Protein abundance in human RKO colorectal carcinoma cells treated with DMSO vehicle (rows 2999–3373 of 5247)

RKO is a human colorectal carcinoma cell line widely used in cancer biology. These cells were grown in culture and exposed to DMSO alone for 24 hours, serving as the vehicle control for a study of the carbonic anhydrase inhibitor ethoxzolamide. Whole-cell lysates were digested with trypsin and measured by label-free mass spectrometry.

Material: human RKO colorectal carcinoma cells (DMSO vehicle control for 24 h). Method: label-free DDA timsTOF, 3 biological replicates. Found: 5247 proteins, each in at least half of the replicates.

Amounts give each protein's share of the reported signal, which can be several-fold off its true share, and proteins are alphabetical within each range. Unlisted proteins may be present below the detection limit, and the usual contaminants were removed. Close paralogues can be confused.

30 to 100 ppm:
Actin-related protein 10 (ACTR10); ADP-dependent glucokinase (ADPGK); Anaphase-promoting complex subunit 1 (ANAPC1); Acidic leucine-rich nuclear phosphoprotein 32 family member E (ANP32E); Rho guanine nucleotide exchange factor 10 (ARHGEF10); AT-rich interactive domain-containing protein 1B (ARID1B); Activating signal cointegrator 1 complex subunit 1 (ASCC1); ATPase family AAA domain-containing protein 5 (ATAD5); V-type proton ATPase 116 kDa subunit a 2 (ATP6V0A2); V-type proton ATPase subunit D (ATP6V1D); Serine/threonine-protein kinase B-raf (BRAF); 18S rRNA (guanine-N(7))-methyltransferase (BUD23); UPF0696 protein C11orf68 (C11orf68); Caspase-6 (CASP6); E3 ubiquitin-protein ligase CBL-B (CBLB); Chromobox protein homolog 6 (CBX6); Thyroid transcription factor 1-associated protein 26 (CCDC59); CD151 antigen (CD151); CD81 antigen (CD81); Pre-mRNA-processing factor 17 (CDC40); Cyclin-dependent kinase 4 (CDK4).
Phosphatidate cytidylyltransferase 2 (CDS2); Chromodomain Y-like protein (CDYL); Centromere protein H (CENPH); Centrosomal protein of 290 kDa (CEP290); Chromodomain-helicase-DNA-binding protein 3 (CHD3); Chitinase domain-containing protein 1 (CHID1); Charged multivesicular body protein 1a (CHMP1A); Cap-specific mRNA (nucleoside-2'-O-)-methyltransferase 1 (CMTR1); Coatomer subunit zeta-1 (COPZ1); Cytochrome c oxidase subunit 7A2-like, mitochondrial (COX7A2L); Carboxypeptidase D (CPD); Casein kinase I isoform epsilon (CSNK1E); Cathepsin B (CTSB); Cullin-4B (CUL4B); Cytochrome c1, heme protein, mitochondrial (CYC1); D-dopachrome decarboxylase-like protein (DDTL); Diacylglycerol kinase eta (DGKH); Diablo IAP-binding mitochondrial protein (DIABLO); DnaJ homolog subfamily A member 4 (DNAJA4); DnaJ homolog subfamily C member 21 (DNAJC21); Sister chromatid cohesion protein DCC1 (DSCC1).
Segment polarity protein dishevelled homolog DVL-2 (DVL2); EH domain-binding protein 1-like protein 1 (EHBP1L1); Eukaryotic translation initiation factor 4E type 2 (EIF4E2); RNA polymerase II elongation factor ELL2 (ELL2); Elongator complex protein 2 (ELP2); ER membrane protein complex subunit 3 (EMC3); ER membrane protein complex subunit 4 (EMC4); Endonuclease G, mitochondrial (ENDOG); Ectonucleoside triphosphate diphosphohydrolase 2 (ENTPD2); Epidermal growth factor receptor substrate 15 (EPS15); Endoplasmic reticulum-Golgi intermediate compartment protein 3 (ERGIC3); Exocyst complex component 2 (EXOC2); Fanconi anemia group D2 protein (FANCD2); F-box only protein 3 (FBXO3); rRNA-processing protein FCF1 homolog (FCF1); Formin-like protein 2 (FMNL2); Forkhead box protein K2 (FOXK2); FYVE and coiled-coil domain-containing protein 1 (FYCO1); N-acetylgalactosamine kinase (GALK2); GMP reductase 1 (GMPR); Guanine nucleotide-binding protein G(q) subunit alpha (GNAQ).
Glypican-4 (GPC4); General transcription factor 3C polypeptide 2 (GTF3C2); GTP-binding protein 10 (GTPBP10); GTP-binding protein 2 (GTPBP2); G2 and S phase-expressed protein 1 (GTSE1); Factor VII-activating protease (HABP2); HAUS augmin-like complex subunit 5 (HAUS5); 3-hydroxyisobutyrate dehydrogenase, mitochondrial (HIBADH); Putative HLA class I histocompatibility antigen, alpha chain H (HLA-H); Homer protein homolog 3 (HOMER3); Iron-sulfur cluster assembly factor IBA57, mitochondrial (IBA57); Isopentenyl-diphosphate Delta-isomerase 1 (IDI1); Integrator complex subunit 5 (INTS5); Integrator complex subunit 6 (INTS6); Iron-sulfur cluster assembly 1 homolog, mitochondrial (ISCA1); Inositol-trisphosphate 3-kinase A (ITPKA); Kinesin-like protein KIF15 (KIF15); Kelch-like protein 11 (KLHL11); LEM domain-containing protein 2 (LEMD2); Leucine-rich repeat and WD repeat-containing protein 1 (LRWD1); Lanosterol synthase (LSS).
Mucosa-associated lymphoid tissue lymphoma translocation protein 1 (MALT1); Mitogen-activated protein kinase kinase kinase kinase 5 (MAP4K5); Mitogen-activated protein kinase 9 (MAPK9); MARCKS-related protein (MARCKSL1); Serine/threonine-protein kinase greatwall (MASTL); eEF1A lysine and N-terminal methyltransferase (METTL13); Microsomal glutathione S-transferase 2 (MGST2); DNA-3-methyladenine glycosylase (MPG); Large ribosomal subunit protein uL13m (MRPL13); Large ribosomal subunit protein mL39 (MRPL39); Large ribosomal subunit protein mL48 (MRPL48); Large ribosomal subunit protein mL53 (MRPL53); Small ribosomal subunit protein bS16m (MRPS16); Small ribosomal subunit protein uS2m (MRPS2); Small ribosomal subunit protein mS34 (MRPS34); 5-taurinomethyluridine-[tRNA] synthase subunit MTO1, mitochondrial (MTO1); Serine/threonine-protein kinase mTOR (MTOR); Multivesicular body subunit 12A (MVB12A); Unconventional myosin-XVIIIa (MYO18A); N-alpha-acetyltransferase 30 (NAA30); Nucleus accumbens-associated protein 1 (NACC1).
NAD kinase 2, mitochondrial (NADK2); Condensin-2 complex subunit G2 (NCAPG2); Nuclear cap-binding protein subunit 2 (NCBP2); Nuclear receptor coactivator 2 (NCOA2); Nicastrin (NCSTN); Complex I intermediate-associated protein 30, mitochondrial (NDUFAF1); NADH dehydrogenase [ubiquinone] 1 beta subcomplex subunit 6 (NDUFB6); Adaptin ear-binding coat-associated protein 2 (NECAP2); Histone-lysine N-methyltransferase NSD2 (NSD2); Histone-lysine N-methyltransferase NSD3 (NSD3); Cytosolic Fe-S cluster assembly factor NUBP1 (NUBP1); Oxidized purine nucleoside triphosphate hydrolase (NUDT1); Diphosphoinositol polyphosphate phosphohydrolase NUDT4B (NUDT4B); Kinetochore protein Nuf2 (NUF2); Protein numb homolog (NUMB); Nucleoporin p58/p45 (NUP58); Origin recognition complex subunit 6 (ORC6); Pantothenate kinase 2, mitochondrial (PANK2); Poly(ADP-ribose) glycohydrolase (PARG); Alpha-parvin (PARVA); PCI domain-containing protein 2 (PCID2).
PCNA-associated factor (PCLAF); Geranylgeranyl transferase type-1 subunit beta (PGGT1B); Membrane-associated progesterone receptor component 2 (PGRMC2); PHD finger protein 23 (PHF23); Serine/threonine-protein kinase PLK1 (PLK1); Pyridoxal phosphate homeostasis protein (PLPBP); Bifunctional polynucleotide phosphatase/kinase (PNKP); GDP-fucose protein O-fucosyltransferase 1 (POFUT1); DNA-directed RNA polymerases I, II, and III subunit RPABC3 (POLR2H); DNA-directed RNA polymerase III subunit RPC6 (POLR3F); Inositol hexakisphosphate and diphosphoinositol-pentakisphosphate kinase 2 (PPIP5K2); Protein phosphatase 1A (PPM1A); DNA primase small subunit (PRIM1); Phosphoribosyl pyrophosphate synthase-associated protein 1 (PRPSAP1); Protein PRRC2B (PRRC2B); 26S proteasome non-ATPase regulatory subunit 10 (PSMD10); Protein tyrosine phosphatase type IVA 2 (PTP4A2); Receptor-type tyrosine-protein phosphatase F (PTPRF); Glutamyl-tRNA(Gln) amidotransferase subunit A, mitochondrial (QRSL1); Rab11 family-interacting protein 1 (RAB11FIP1); Rab5 GDP/GTP exchange factor (RABGEF1).
Ras-related protein Rap-1A (RAP1A); RNA-binding protein 27 (RBM27); Protein RER1 (RER1); DNA polymerase zeta catalytic subunit (REV3L); Mitochondrial Rho GTPase 1 (RHOT1); 2-iminobutanoate/2-iminopropanoate deaminase (RIDA); E3 ubiquitin-protein ligase RING1 (RING1); Required for meiotic nuclear division protein 1 homolog (RMND1); mRNA-capping enzyme (RNGTT); Ribosomal protein S6 kinase alpha-4 (RPS6KA4); Secretory carrier-associated membrane protein 2 (SCAMP2); Small EDRK-rich factor 2 (SERF2); Splicing factor, suppressor of white-apricot homolog (SFSWAP); Adapter SH3BGRL (SH3BGRL); SHC SH2 domain-binding protein 1 (SHCBP1); SH3KBP1-binding protein 1 (SHKBP1); Nucleotide exchange factor SIL1 (SIL1); NAD-dependent protein deacylase sirtuin-5, mitochondrial (SIRT5); Solute carrier family 12 member 2 (SLC12A2); Solute carrier family 2, facilitated glucose transporter member 1 (SLC2A1); Sodium-coupled neutral amino acid symporter 2 (SLC38A2).
SWI/SNF-related matrix-associated actin-dependent regulator of chromatin subfamily D member 2 (SMARCD2); Synaptosomal-associated protein 29 (SNAP29); Superoxide dismutase [Mn], mitochondrial (SOD2); SPRY domain-containing protein 4 (SPRYD4); Splicing regulatory glutamine/lysine-rich protein 1 (SREK1); Signal recognition particle 19 kDa protein (SRP19); Signal transducing adapter molecule 1 (STAM); Signal transducer and activator of transcription 6 (STAT6); Syntaxin-5 (STX5); SURP and G-patch domain-containing protein 1 (SUGP1); TGF-beta-activated kinase 1 and MAP3K7-binding protein 2 (TAB2); Transforming acidic coiled-coil-containing protein 2 (TACC2); TATA box-binding protein-associated factor RNA polymerase I subunit C (TAF1C); Transcription initiation factor TFIID subunit 2 (TAF2); TAF5-like RNA polymerase II p300/CBP-associated factor-associated factor 65 kDa subunit 5L (TAF5L); TBC1 domain family member 13 (TBC1D13); Terminal nucleotidyltransferase 4B (TENT4B); Testin (TES); Transforming growth factor beta-1 proprotein (TGFB1); 52 kDa repressor of the inhibitor of the protein kinase (THAP12); Bax inhibitor 1 (TMBIM6).
Transmembrane protein 126A (TMEM126A); Trinucleotide repeat-containing gene 6B protein (TNRC6B); Thiopurine S-methyltransferase (TPMT); Trafficking protein particle complex subunit 5 (TRAPPC5); Transcription intermediary factor 1-alpha (TRIM24); Zinc finger protein RFP (TRIM27); 18S rRNA aminocarboxypropyltransferase (TSR3); Thiosulfate sulfurtransferase (TST); Tubulin beta-2A chain (TUBB2A); Thioredoxin domain-containing protein 12 (TXNDC12); Thioredoxin reductase 2, mitochondrial (TXNRD2); Ubiquitin-like modifier-activating enzyme 5 (UBA5); Ubiquitin-conjugating enzyme E2 Q1 (UBE2Q1); Putative E3 ubiquitin-protein ligase UBR7 (UBR7); UBX domain-containing protein 7 (UBXN7); Ubiquitin carboxyl-terminal hydrolase isozyme L3 (UCHL3); Ubiquitin-fold modifier-conjugating enzyme 1 (UFC1); 2-hydroxyacylsphingosine 1-beta-galactosyltransferase (UGT8); Up-regulator of cell proliferation (URGCP); Ubiquitin carboxyl-terminal hydrolase 19 (USP19); Ubiquitin carboxyl-terminal hydrolase 22 (USP22).
Ubiquitin carboxyl-terminal hydrolase 28 (USP28); Valine--tRNA ligase, mitochondrial (VARS2); WASH complex subunit 4 (WASHC4); WASH complex subunit 5 (WASHC5); WD repeat-containing protein 26 (WDR26); Xaa-Pro aminopeptidase 3 (XPNPEP3); Protein YIPF3 (YIPF3); Zinc finger protein 672 (ZNF672); Zinc finger protein 800 (ZNF800); NFX1-type zinc finger-containing protein 1 (ZNFX1).

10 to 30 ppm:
ATP-binding cassette sub-family D member 1 (ABCD1); Phosphatidylserine lipase ABHD16A (ABHD16A); Disintegrin and metalloproteinase domain-containing protein 10 (ADAM10); Arf-GAP with GTPase, ANK repeat and PH domain-containing protein 3 (AGAP3); N-acetylglucosamine-6-phosphate deacetylase (AMDHD2); Amyloid-beta precursor protein (APP); Rho GTPase-activating protein 11A (ARHGAP11A); Rho GTPase-activating protein 5 (ARHGAP5); Armadillo repeat-containing protein 8 (ARMC8); Activating transcription factor 7-interacting protein 1 (ATF7IP); Aurora kinase B (AURKB); Myc box-dependent-interacting protein 1 (BIN1); BRCA1-associated protein (BRAP); Ashwin (C2orf49); Calmodulin-regulated spectrin-associated protein 3 (CAMSAP3); F-actin-uncapping protein LRRC16A (CARMIL1); Caspase-8 (CASP8); Coiled-coil domain-containing protein 50 (CCDC50); Major centromere autoantigen B (CENPB); Serine/threonine-protein kinase Chk2 (CHEK2); Charged multivesicular body protein 1b (CHMP1B); Creatine kinase B-type (CKB); Polyribonucleotide 5'-hydroxyl-kinase Clp1 (CLP1); Cap-specific mRNA (nucleoside-2'-O-)-methyltransferase 2 (CMTR2); CCR4-NOT transcription complex subunit 11 (CNOT11); Collagen alpha-1(XII) chain (COL12A1); Cytochrome c oxidase subunit 5B, mitochondrial (COX5B); Serine/threonine-protein phosphatase CPPED1 (CPPED1); Cytokine receptor-like factor 3 (CRLF3).
Casein kinase I isoform gamma-3 (CSNK1G3); Cytoplasmic tRNA 2-thiolation protein 2 (CTU2); Dehydrogenase/reductase SDR family member 11 (DHRS11); Dehydrogenase/reductase SDR family member 7B (DHRS7B); Disco-interacting protein 2 homolog B (DIP2B); Dual specificity protein phosphatase 23 (DUSP23); Eukaryotic translation initiation factor 4E transporter (EIF4ENIF1); Ectopic P granules protein 5 homolog (EPG5); General transcription and DNA repair factor IIH helicase subunit XPD (ERCC2); Ethanolamine kinase 1 (ETNK1); Exocyst complex component 3 (EXOC3); Exocyst complex component 6 (EXOC6); F-box/LRR-repeat protein 6 (FBXL6); Folylpolyglutamate synthase, mitochondrial (FPGS); Lysosomal alpha-glucosidase (GAA); Polypeptide N-acetylgalactosaminyltransferase 6 (GALNT6); Lysosomal acid glucosylceramidase (GBA1); Glutamine--fructose-6-phosphate aminotransferase [isomerizing] 2 (GFPT2); GRB10-interacting GYF protein 1 (GIGYF1); Beta-galactosidase (GLB1); mRNA export factor GLE1 (GLE1); Golgin subfamily A member 1 (GOLGA1); Golgin subfamily A member 5 (GOLGA5); Golgi phosphoprotein 3-like (GOLPH3L); Glutathione S-transferase kappa 1 (GSTK1); Glutathione S-transferase Mu 1 (GSTM1); 5'-deoxynucleotidase HDDC2 (HDDC2); Inhibitor of growth protein 3 (ING3); Iron-sulfur cluster assembly enzyme ISCU (ISCU).
Uncharacterized protein KIAA2013 (KIAA2013); Kinesin-like protein KIF13B (KIF13B); Protein KTI12 homolog (KTI12); LETM1 domain-containing protein 1 (LETMD1); VIP36-like protein (LMAN2L); Leucine zipper transcription factor-like protein 1 (LZTFL1); m-AAA protease-interacting protein 1, mitochondrial (MAIP1); Mitogen-activated protein kinase kinase kinase 20 (MAP3K20); Mitogen-activated protein kinase kinase kinase kinase 4 (MAP4K4); Methyl-CpG-binding domain protein 2 (MBD2); Calcium uniporter protein, mitochondrial (MCU); rRNA N(6)-adenosine-methyltransferase METTL5 (METTL5); Corrinoid adenosyltransferase MMAB (MMAB); Multiple myeloma tumor-associated protein 2 (MMTAG2); Double-strand break repair protein MRE11 (MRE11); Large ribosomal subunit protein bL12m (MRPL12); Large ribosomal subunit protein bL20m (MRPL20); Large ribosomal subunit protein bL21m (MRPL21); Phosphatidylinositol-3,5-bisphosphate 3-phosphatase MTMR2 (MTMR2); NBAS subunit of NRZ tethering complex (NBAS); Nuclear receptor coactivator 3 (NCOA3); NADH dehydrogenase [ubiquinone] 1 alpha subcomplex subunit 11 (NDUFA11); NADH dehydrogenase [ubiquinone] 1 beta subcomplex subunit 7 (NDUFB7); Nipped-B-like protein (NIPBL); NEDD8 ultimate buster 1 (NUB1); Diphosphoinositol polyphosphate phosphohydrolase 1 (NUDT3); ORM1-like protein 2 (ORMDL2); Paladin (PALD1); Palladin (PALLD).
Prefoldin subunit 5 (PFDN5); PHD finger protein 14 (PHF14); GPI-anchor transamidase component PIGT (PIGT); Urokinase plasminogen activator surface receptor (PLAUR); DNA-directed RNA polymerase I subunit RPA49 (POLR1E); Ribonuclease P protein subunit p20 (POP7); Protoporphyrinogen oxidase (PPOX); Serine/threonine-protein phosphatase 4 catalytic subunit (PPP4C); DNA primase large subunit (PRIM2); Mitochondrial ribonuclease P catalytic subunit (PRORP); Phosphatidylserine synthase 2 (PTDSS2); Prostaglandin reductase 3 (PTGR3); Receptor-type tyrosine-protein phosphatase alpha (PTPRA); Pumilio homolog 2 (PUM2); Ankycorbin (RAI14); Ras-related protein Rap-2b (RAP2B); Probable arginine--tRNA ligase, mitochondrial (RARS2); RB1-inducible coiled-coil protein 1 (RB1CC1); RNA binding protein fox-1 homolog 2 (RBFOX2); RNA-binding protein 45 (RBM45); RNA-binding protein 6 (RBM6); E3 ubiquitin-protein ligase RBX1 (RBX1); Reticulocalbin-2 (RCN2); Retinol dehydrogenase 14 (RDH14); Receptor expression-enhancing protein 4 (REEP4); Rho-related GTP-binding protein RhoF (RHOF); Regulator of MON1-CCZ1 complex (RMC1); E3 ubiquitin-protein ligase RNF113A (RNF113A); E3 ubiquitin-protein ligase RNF25 (RNF25).
E3 ubiquitin-protein ligase RNF31 (RNF31); Ribonuclease P protein subunit p30 (RPP30); RNA 3'-terminal phosphate cyclase (RTCA); Protein adenylyltransferase SelO, mitochondrial (SELENOO); SH2 domain-containing protein 4A (SH2D4A); SH3 and PX domain-containing protein 2B (SH3PXD2B); Mitochondrial adenyl nucleotide antiporter SLC25A25 (SLC25A25); Zinc transporter SLC39A7 (SLC39A7); Nonsense-mediated mRNA decay factor SMG8 (SMG8); Sorting nexin-30 (SNX30); Sorting nexin-8 (SNX8); Nuclear autoantigen Sp-100 (SP100); Serine/arginine-rich splicing factor 8 (SRSF8); Suppressor of tumorigenicity 7 protein (ST7); STING ER exit protein (STEEP1); Serine/threonine-protein kinase 38 (STK38); Syntaxin-binding protein 3 (STXBP3); Transcription elongation factor SPT4 (SUPT4H1); Synaptojanin-2 (SYNJ2); TGF-beta-activated kinase 1 and MAP3K7-binding protein 1 (TAB1); Antigen peptide transporter 2 (TAP2); THO complex subunit 3 (THOC3); THO complex subunit 7 (THOC7); Transmembrane protein 230 (TMEM230); Cell cycle control protein 50A (TMEM30A); Multifunctional methyltransferase subunit TRM112-like protein (TRMT112); Hamartin (TSC1); Tetratricopeptide repeat protein 5 (TTC5); Gamma-tubulin complex component 4 (TUBGCP4).
Vitamin K epoxide reductase complex subunit 1 (VKORC1); Vitamin K epoxide reductase complex subunit 1-like protein 1 (VKORC1L1); Vacuolar protein sorting-associated protein 18 homolog (VPS18); WD repeat-containing protein 37 (WDR37); Pre-mRNA-splicing regulator WTAP (WTAP); YEATS domain-containing protein 2 (YEATS2); Zinc finger C2HC domain-containing protein 1A (ZC2HC1A); Protein zer-1 homolog (ZER1); Zinc finger FYVE domain-containing protein 16 (ZFYVE16); Zinc finger MYND domain-containing protein 11 (ZMYND11).